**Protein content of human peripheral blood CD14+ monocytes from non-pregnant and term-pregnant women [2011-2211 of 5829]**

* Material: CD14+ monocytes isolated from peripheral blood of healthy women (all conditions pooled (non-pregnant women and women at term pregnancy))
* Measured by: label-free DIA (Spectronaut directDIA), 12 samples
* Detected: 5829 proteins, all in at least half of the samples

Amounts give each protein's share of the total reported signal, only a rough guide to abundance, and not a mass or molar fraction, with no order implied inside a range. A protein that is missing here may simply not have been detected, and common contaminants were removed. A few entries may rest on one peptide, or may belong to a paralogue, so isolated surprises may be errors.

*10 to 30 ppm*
ABHD16A [O95870]; ABR [Q12979]; ACAP1 [Q15027]; ACOT8 [O14734]; ACTR1B [P42025]; ADPRS [Q9NX46]; AGA [P20933]; AGK [Q53H12]; AHCYL1 [O43865]; AP3S1 [Q92572]; ARF5 [P84085]; ARFIP1 [P53367]; ARG1 [P05089]; ARHGAP27 [Q6ZUM4]; ASH2L [Q9UBL3]; ATM [Q13315]; ATP11A [P98196]; ATP5PF [P18859].
BPNT1 [O95861]; BRI3BP [Q8WY22]; BTF3L4 [Q96K17]; CARD9 [Q9H257]; CARHSP1 [Q9Y2V2]; CCS [O14618]; CDIPT [O14735]; CELF1 [Q92879]; CHERP [Q8IWX8]; CHID1 [Q9BWS9]; CIAO1 [O76071]; CIAPIN1 [Q6FI81]; CLASP2 [E7ERI8]; COASY [Q13057]; COPS3 [Q9UNS2]; CSTF1 [Q05048]; CSTF3 [Q12996]; CTBP1 [Q13363].
CTR9 [Q6PD62]; CYTH1 [Q15438]; DBR1 [Q9UK59]; DENR [O43583]; DHX16 [O60231]; DIS3 [Q9Y2L1]; DMXL2 [H0YLM8]; DNAJC5 [Q9H3Z4]; DNPH1 [O43598]; DTX3L [Q8TDB6]; EBP [Q15125]; ECHDC1 [Q9NTX5]; ECI1 [P42126]; EIF2B2 [P49770]; EIF2B3 [Q9NR50]; ELOC [Q15369]; ERMP1 [Q7Z2K6]; EXOC2 [Q96KP1].
EXOC4 [Q96A65]; EXOC5 [O00471]; EXOSC2 [Q13868]; FAF1 [Q9UNN5]; FBP2 [O00757]; FCAR [A0A0G2JLU6]; FN3KRP [Q9HA64]; FPR1 [P21462]; FPR2 [P25090]; GALNT1 [Q10472]; GALNT7 [Q86SF2]; GBF1 [Q92538]; GFPT1 [Q06210]; GLRX [P35754]; GMPPA [Q96IJ6]; HACD3 [Q9P035]; HINT2 [Q9BX68]; HIP1 [O00291].
HMOX2 [P30519]; HSDL2 [Q6YN16]; HSP90AA2P [Q14568]; HSP90AA4P [Q58FG1]; HSP90AB4P [Q58FF6]; HTATSF1 [O43719]; IAH1 [Q2TAA2]; IFIT1 [P09914]; IFIT3 [O14879]; IGF2BP2 [Q9Y6M1]; IRAK3 [Q9Y616]; ISG15 [P05161]; ITPR1 [Q14643]; ITSN2 [Q9NZM3]; KIF2A [A0A6Q8PFA6]; LANCL1 [O43813]; LIG3 [P49916]; LSM8 [O95777].
LZIC [Q8WZA0]; MANBA [O00462]; MAPRE2 [Q15555]; MRPS16 [Q9Y3D3]; MSH2 [P43246]; MT-ATP6 [P00846]; NADSYN1 [Q6IA69]; NAPG [Q99747]; NAXE [Q8NCW5]; NCEH1 [Q6PIU2]; NCK1 [P16333]; NDUFA12 [Q9UI09]; NDUFA2 [O43678]; NDUFB8 [O95169]; NDUFC2 [O95298]; NOP56 [O00567]; NQO2 [P16083]; NRM [Q8IXM6].
NT5C [Q8TCD5]; NTPCR [Q9BSD7]; NUP107 [P57740]; NUP50 [Q9UKX7]; OSBPL11 [Q9BXB4]; OSGEP [Q9NPF4]; OVCA2 [Q8WZ82]; PABPC4 [Q13310]; PCBD1 [P61457]; PCYOX1L [Q8NBM8]; PDCD5 [O14737]; PDK3 [Q15120]; PEA15 [Q15121]; PEX11B [O96011]; PLA2G4A [P47712]; PLCH1 [Q4KWH8]; PNPO [Q9NVS9]; PPIL3 [Q9H2H8].
PPP1R21 [Q6ZMI0]; PREB [Q9HCU5]; PRKAA1 [Q13131]; PRKAG1 [P54619]; PRPF4 [O43172]; PRPS1 [P60891]; PSIP1 [O75475]; QDPR [P09417]; RAB27B [O00194]; RAB6A [P20340]; RAB8A [P61006]; RABL6 [Q3YEC7]; RAD23A [P54725]; RAE1 [P78406]; RANBP3 [Q9H6Z4]; RHEB [Q15382]; RIGI [O95786]; RILPL2 [Q969X0].
RIPK1 [Q13546]; RIPOR2 [Q9Y4F9]; RNASEH2C [Q8TDP1]; RNF40 [O75150]; RNMT [O43148]; RPIA [P49247]; RPL24 [P83731]; RPL28 [P46779]; RPL34 [P49207]; RPS27L [Q71UM5]; RRAGA [Q7L523]; RRP12 [Q5JTH9]; SEC61B [P60468]; SEH1L [Q96EE3]; SEL1L [Q9UBV2]; SELENOF [A0A087X1G7]; SF3B6 [Q9Y3B4]; SGTA [O43765].
SH3GL1 [Q99961]; SLC27A3 [Q5K4L6]; SNAPIN [O95295]; SORD [Q00796]; SP100 [P23497]; SPG21 [Q9NZD8]; SRC [P12931]; SRSF9 [Q13242]; STIM1 [Q13586]; STK38 [Q15208]; STOML2 [Q9UJZ1]; SUCLG2 [Q96I99]; TAP2 [Q03519]; TBC1D15 [Q8TC07]; TFAM [Q00059]; TFG [A0A6Q8PF40]; THOC6 [Q86W42]; TIA1 [P31483].
TIGAR [Q9NQ88]; TIPRL [O75663]; TLE3 [Q04726]; TMX4 [Q9H1E5]; TOR1A [O14656]; TRAPPC11 [Q7Z392]; TRAPPC5 [Q8IUR0]; TSG101 [Q99816]; UAP1L1 [Q3KQV9]; UBQLN2 [Q9UHD9]; UBTF [P17480]; VAMP7 [P51809]; VNN2 [O95498]; VPS26C [O14972]; VPS33A [Q96AX1]; VPS33B [Q9H267]; VPS36 [Q86VN1]; WDR26 [A0A499FIZ0].
WDR44 [Q5JSH3]; WDR77 [Q9BQA1]; WDR91 [A4D1P6].